Title: At1g71480 (Nuclear transport factor 2 (NTF2) family protein) in Arabidopsis thaliana

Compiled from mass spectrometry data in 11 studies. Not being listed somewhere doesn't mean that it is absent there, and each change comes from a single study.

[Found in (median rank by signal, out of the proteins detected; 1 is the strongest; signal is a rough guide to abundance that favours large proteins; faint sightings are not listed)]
  rosette [rank 1400 of 3800 (3 studies, 1100 to 1800)]
  shoot [rank 2200 of 6100 (2 studies)]
  whole plant [rank 3300 of 10000 (1 study)]
  leaf [rank 1800 of 3100 (3 studies, 1800 to 2200)]
  seedling [rank 2500 of 4600 (2 studies, 2500 to 2600)]

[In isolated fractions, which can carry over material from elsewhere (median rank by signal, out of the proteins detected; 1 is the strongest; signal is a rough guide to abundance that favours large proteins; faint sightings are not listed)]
  shoot, thylakoids [rank 390 of 2600 (1 study)]

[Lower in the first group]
  90 min twilight vs 0 min twilight in wild type [rosettes of Arabidopsis thaliana Col-0 plants grown in 12 h light/12 h dark]: 1.6× (n=4)